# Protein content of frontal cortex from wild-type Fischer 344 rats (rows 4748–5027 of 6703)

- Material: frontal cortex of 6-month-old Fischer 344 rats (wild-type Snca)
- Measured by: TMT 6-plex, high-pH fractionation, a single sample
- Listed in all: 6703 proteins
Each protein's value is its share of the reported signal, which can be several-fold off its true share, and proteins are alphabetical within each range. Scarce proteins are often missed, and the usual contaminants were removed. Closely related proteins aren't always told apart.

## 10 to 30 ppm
Aladin (Aaas); L-aminoadipate-semialdehyde dehydrogenase-phosphopantetheinyl transferase (Aasdhppt); Double-stranded RNA-specific adenosine deaminase (Adar); Double-stranded RNA-specific editase 1 (Adarb1); Adenylate cyclase type 3 (Adcy3); Pituitary adenylate cyclase-activating polypeptide (Adcyap1); Acireductone dioxygenase (Adi1); Activity-dependent neuroprotector homeobox protein (Adnp); Kynurenine formamidase (Afmid); Uncharacterized protein C11orf96 homolog (Ag2); 1,5-anhydro-D-fructose reductase (Akr1e2); Chitobiosyldiphosphodolichol beta-mannosyltransferase (Alg1); Aminomethyltransferase (Amt); Mineralization regulator ANKH (Ankh); Ankyrin repeat and LEM domain-containing protein 2 (Ankle2); Ankyrin repeat domain 27 (Ankrd27); Ankyrin repeat domain 44 (Ankrd44); AP-4 complex subunit epsilon (Ap4e1); Amyloid-beta A4 precursor protein-binding family A member 2 (Apba2); APC regulator of WNT signaling pathway 2 (Apc2); Serine/threonine-protein kinase A-Raf (Araf); Activity-regulated cytoskeleton-associated protein (Arc); Arginase-1 (Arg1); Arhgdib; Rho guanine nucleotide exchange factor 10 like (Arhgef10l).
Rho/Rac guanine nucleotide exchange factor 18 (Arhgef18); Neutral ceramidase (Asah2); Autophagy-related protein 16-1 (Atg16l1); Ataxin-1 (Atxn1); Aurkaip1; Beta-1,4 N-acetylgalactosaminyltransferase 1 (B4galnt1); BAG family molecular chaperone regulator 3 (Bag3); Bardet-Biedl syndrome 9 (Bbs9); B-cell receptor-associated protein (Bcap29); Bicaudal D homolog 2 (Drosophila), isoform CRA_a (Bicd2); Bromodomain PHD finger transcription factor (Bptf); Bri3 binding protein (Bri3bp); Breast cancer metastasis-suppressor 1-like (Predicted), isoform CRA_b (Brms1l); Similar to human chromosome 19 open reading frame 12 (C1h19orf12); RGD1565059 protein (C2h3orf33); Similar to human chromosome 2 open reading frame 72 (C9h2orf72); Cdk5 and Abl enzyme substrate 1 (Cables1); Calumenin (Calu); Calcium/calmodulin-dependent protein kinase II inhibitor 1 (Camk2n1/Camk2n2); Cullin-associated NEDD8-dissociated protein 2 (Cand2); Coiled-coil domain containing 28A (Ccdc28a); Coiled-coil domain containing 92 (Ccdc92); Copper chaperone for superoxide dismutase (Ccs); Endosialin (Cd248); Cadherin-20 (Cdh20).
Cadherin-5 (Cdh5); Cell death-inducing p53-target protein 1 (Cdip1); Phosphatidate cytidylyltransferase 1 (Cds1); CUGBP Elav-like family member 1 (Celf1); Carboxylesterase 1C (Ces1c); Sulfotransferase (Chst2); H(+)/Cl(-) exchange transporter 5 (Clcn5); Claudin (Cldn10); C-type lectin domain family 2 member L (Clec2l); Protein CLN8 (Cln8); CCR4-NOT transcription complex subunit 2 (Cnot2); Canopy FGF signaling regulator 2 (Cnpy2); Canopy 4 homolog (Zebrafish) (Cnpy4); Coa5; Conserved oligomeric Golgi complex subunit 1 (Cog1); Conserved oligomeric Golgi complex subunit 6 (Cog6); COMM domain containing 10 (Commd10); COP9 signalosome subunit 7B (Cops7b); Coatomer subunit zeta (Copz1); Ubiquinone biosynthesis protein COQ4 homolog, mitochondrial (Coq4); NADPH-dependent 3-demethoxyubiquinone 3-hydroxylase, mitochondrial (Coq7); Cytoplasmic polyadenylation element binding protein 2 isoform a (Cpeb2); Copine-2 (Cpne2); Cleavage and polyadenylation specificity factor subunit 2 (Cpsf2); Cysteine-rich protein 1 (Crip1).
Pro-cathepsin H (Ctsh); Dishevelled-binding antagonist of beta-catenin 3 (Dact3); Dopamine beta-hydroxylase (Dbh); Discoidin, CUB and LCCL domain-containing protein 2 (Dcbld2); DDRGK domain-containing protein 1 (Ddrgk1); Nucleolar RNA helicase 2 (Ddx21); DENN domain containing 4B (Dennd4b); Dehydrogenase/reductase SDR family member 4 (Dhrs4); ATP-dependent RNA helicase DHX29 (Dhx29); H/ACA ribonucleoprotein complex subunit DKC1 (Dkc1); DnaJ homolog subfamily C member 27 (Dnajc27); Dipeptidyl peptidase 4 (Dpp4); Cell adhesion molecule DSCAML1 (Dscaml1); EH domain-containing protein 2 (Ehd2); ELAV-like protein 4 (Elavl4); Elongator complex protein 5 (Elp5); Emerin (Emd); Glutamyl aminopeptidase (Enpep); Laforin (Epm2a); Epsin-3 (Epn3); General transcription and DNA repair factor IIH helicase/translocase subunit XPB (Ercc3); Endoplasmic reticulum-Golgi intermediate compartment protein (Ergic3); Ecotropic viral integration site 5-like (Evi5l); Junctional adhesion molecule A (F11r); Family with sequence similarity 13, member C (Fam13c).
Family with sequence similarity 168, member A (Fam168a); Family with sequence similarity 184, member A (Fam184a); Fibrosin-like 1 (Fbrsl1); F-box/LRR-repeat protein 15 (Fbxl15); Fgd1; Leucine-rich repeat transmembrane protein FLRT1 (Flrt1); Gamma-aminobutyric acid receptor subunit alpha-4 (Gabra4); Gamma-aminobutyric acid receptor subunit beta-1 (Gabrb1); Gamma-aminobutyric acid receptor subunit delta (Gabrd); Glucosidase, alpha; neutral C (Ganc); Gas2l1; GRIP and coiled-coil domain-containing protein 1 (Gcc1); Glycerophosphodiester phosphodiesterase domain containing 2 (Gdpd2); ARF GTPase-activating protein GIT2 (Git2); GMP reductase 1 (Gmpr); Golgin subfamily A member 7 (Golga7); Phosphatidylinositol-glycan-specific phospholipase D (Gpld1); GRAM domain containing 4 (Gramd4); Growth factor receptor-bound protein 14 (Grb14); Glutamate receptor-interacting protein 2 (Grip2); Progranulin (Grn); G-rich sequence factor 1 (Grsf1); Histone deacetylase (HDAC9); HCLS1-binding protein 3 (Hs1bp3); 5-hydroxytryptamine receptor 2A (Htr2a).
Iduronate 2-sulfatase (Ids); Insulin receptor (Insr); Inositol hexakisphosphate kinase 1 (Ip6k1); Protein jagunal homolog 1 (Jagn1); Potassium voltage-gated channel subfamily A member 3 (Kcna3); A-type potassium channel modulatory protein KCNIP2 (Kcnip2); KH homology domain-containing protein 4 (Khdc4); Ketohexokinase (Khk); Kinesin-like protein (Kifc2); Kirre like nephrin family adhesion molecule 3 (Kirrel3); Kelch-like family member 4 (Klhl4); Laminin subunit alpha-4 (Lama4); Ragulator complex protein LAMTOR1 (Lamtor1); Leucine-rich repeat LGI family, member 4 (Lgi4); Legumain (Lgmn); Protein lin-7 homolog B (Lin7b); Hormone-sensitive lipase (Lipe); Leucine-rich repeat and fibronectin type-III domain-containing protein 4 (Lrfn4); Leucine-rich repeat-containing protein 1 (Lrrc1); Leucine-rich repeats and transmembrane domains 2 (Lrtm2); Complex III assembly factor LYRM7 (Lyrm7); Mitogen-activated protein kinase kinase kinase 10 (Map3k10); C-Jun-amino-terminal kinase-interacting protein 2 (Mapk8ip2); Target of rapamycin complex 2 subunit MAPKAP1 (Mapkap1); E3 ubiquitin-protein ligase MARCHF5 (Marchf5).
non-specific serine/threonine protein kinase (Mast3); Nucleotidyltransferase MB21D2 (Mb21d2); Methylmalonyl CoA epimerase (Mcee); Mediator of RNA polymerase II transcription subunit 1 (Med1); Methyltransferase-like 26 (Mettl26); mRNA m(6)A methyltransferase (Mettl3); Lysosomal dipeptide transporter MFSD1 (Mfsd1); Ubiquitin carboxyl-terminal hydrolase (Mindy2); Target of rapamycin complex subunit LST8 (Mlst8); MOB kinase activator 1A (Mob1a); MOB kinase activator 2 (Mob2); MORC family CW-type zinc finger 3 (Morc3); MORN repeat-containing protein 4 (Morn4); C-type mannose receptor 2 (Mrc2); Mitochondrial rRNA methyltransferase 3 (Mrm3); Large ribosomal subunit protein uL2m (Mrpl2); Large ribosomal subunit protein mL43 (Mrpl43); Large ribosomal subunit protein mL45 (Mrpl45); Mitochondrial ribosomal protein L48 (Mrpl48); Large ribosomal subunit protein mL53 (Mrpl53); Small ribosomal subunit protein uS12m (Mrps12); Small ribosomal subunit protein bS6m (Mrps6); Transcription termination factor 2, mitochondrial (Mterf2); Transcription termination factor 3, mitochondrial (Mterf3); Phosphatidylinositol-3,5-bisphosphate 3-phosphatase MTMR3 (Mtmr3).
Multivesicular body subunit 12A (Mvb12a); Myeloid-associated differentiation marker (Myadm); MYG1 exonuclease (Myg1); Sodium leak channel NALCN (Nalcn); Neutrophil cytosol factor 2 (Ncf2); Nuclear receptor co-repressor 1 (Ncor1); Nuclear factor 1 (Nfix); Nicotinamide-nucleotide adenylyltransferase (Nmnat1); Neuronal pentraxin-2 (Nptx2); Neuronal vesicle trafficking-associated protein 2 (Nsg2); 5'-nucleotidase (Nt5e); Nucleoporin 43 (Nup43); Osteoclastogenesis associated transmembrane protein 1 (Ostm1); Paladin (Pald1); Poly(A) polymerase (Papola); Protein mono-ADP-ribosyltransferase PARP12 (Parp12); Pecanex-like protein (Pcnx2); Phosducin-like protein 3 (Pdcl3); Peptide deformylase (Pdf); 5-phosphohydroxy-L-lysine phospho-lyase (Phykpl); Phosphatidylinositol glycan anchor biosynthesis, class O (Pigo); PIH1 domain-containing protein 1 (Pih1d1); Phosphatidylinositol 4-phosphate 5-kinase type-1 beta (Pip5k1b); Serine/threonine-protein kinase N2 (Pkn2); 85/88 kDa calcium-independent phospholipase A2 (Pla2g6).
Pleckstrin homology domain containing A1 (Plekha1); Multifunctional procollagen lysine hydroxylase and glycosyltransferase LH3 (Plod3); Proteasome activator complex subunit 4 (Psme4); Protein prenyltransferase alpha subunit repeat containing 1 (Ptar1); Protein-tyrosine-phosphatase (Ptpro); UPF0235 protein C15orf40 homolog (Q505I4); Dermcidin (Q71DI1); R3H domain and coiled-coil containing 1 (R3hcc1); small monomeric GTPase (Rab33b); RalA-binding protein 1 (Ralbp1); Retinoblastoma-binding protein 5 (Rbbp5); RNA-binding protein 12 (Rbm12); RNA-binding protein 26 (Rbm26); Retinol-binding protein 1 (Rbp1); RELT-like protein 2 (Rell2); RAB7A interacting MON1-CCZ1 complex subunit 1 (Rimoc1); Retinaldehyde-binding protein 1 (Rlbp1); Regulator of microtubule dynamics protein 2 (Rmdn2); 2',5'-oligoisoadenylate synthetase-dependent ribonuclease L (Rnasel); RING finger protein 112 (Rnf112); X-linked retinitis pigmentosa GTPase regulator (Rpgr); Ribosomal protein S6 kinase (Rps6ka3); Protein S100-A9 (S100a9); U4/U6.U5 tri-snRNP-associated protein 1 (Sart1); SEC61 translocon subunit alpha 2 (Sec61a2).
Sentrin-specific protease 2 (Senp2); Leukocyte elastase inhibitor A (Serpinb1a); Heparin cofactor 2 (Serpind1); Sphingosine-1-phosphate phosphatase 1 (Sgpp1); Signal-induced proliferation-associated 1-like protein 2 (Sipa1l2); Na(+)/dicarboxylate cotransporter 3 (Slc13a3); Solute carrier family 22 member 17 (Slc22a17); Solute carrier family 23 member 2 (Slc23a2); Long-chain fatty acid transport protein 2 (Slc27a2); Cationic amino acid transporter 2 (Slc7a2); Solute carrier organic anion transporter family member 1A4 (Slco1a4); Mothers against decapentaplegic homolog 2 (Smad2); SWI/SNF-related matrix-associated actin-dependent regulator of chromatin subfamily E member 1 (Smarce1); HECT-type E3 ubiquitin transferase (Smurf2); U5 small nuclear ribonucleoprotein 40 kDa protein (Snrnp40); Sorting nexin-16 (Snx16); Sorting nexin (Snx18); Cytospin-A (Specc1l); Serine palmitoyltransferase 1 (Sptlc1); Squalene monooxygenase (Sqle); SLIT-ROBO Rho GTPase-activating protein 1 (Srgap1); Translocon-associated protein subunit delta (Ssr4); StAR-related lipid transfer domain containing 10 (Stard10); Serine/threonine-protein kinase 25 (Stk25); Syntaxin-4 (Stx4).
Small ubiquitin-related modifier 2 (Sumo2); Small ubiquitin-related modifier 3 (Sumo3); Mitochondrial import inner membrane translocase subunit Tim13 (Timm13); Transmembrane protein 106B (Tmem106b); Transmembrane protein 41B (Tmem41b); Telomerase RNA component interacting RNase (Trir); Trpc4ap protein (Trpc4ap); Tetratricopeptide repeat protein 5 (Ttc5); Tubulin--tyrosine ligase (Ttl); Tubulin beta chain (Tubb1); Uveal autoantigen with coiled-coil domains and ankyrin repeats (Uaca); UDP-N-acetylglucosamine pyrophosphorylase 1 (Uap1); Ubiquitin-conjugating enzyme E2 D2 (Ube2d2); UPF3B, regulator of nonsense mediated mRNA decay (Upf3b); Ubiquitin carboxyl-terminal hydrolase (Usp22); Ubiquitin carboxyl-terminal hydrolase 39 (Usp39); VPS37B subunit of ESCRT-I (Vps37b); Vitronectin (Vtn); WW domain-binding protein 11 (Wbp11); tRNA (34-2'-O)-methyltransferase regulator WDR6 (Wdr6); WW domain-containing oxidoreductase (Wwox); Xpot; Protein YIF1B (Yif1b); YLP motif-containing protein 1 (Ylpm1); Palmitoyltransferase ZDHHC23 (Zdhhc23).
Palmitoyltransferase (Zdhhc8); DBIRD complex subunit ZNF326 (Zfp326); Zinc finger protein 532 (Zfp532); Zinc finger FYVE domain-containing protein 26 (Zfyve26); Zinc finger Ran-binding domain-containing protein 2 (Zranb2).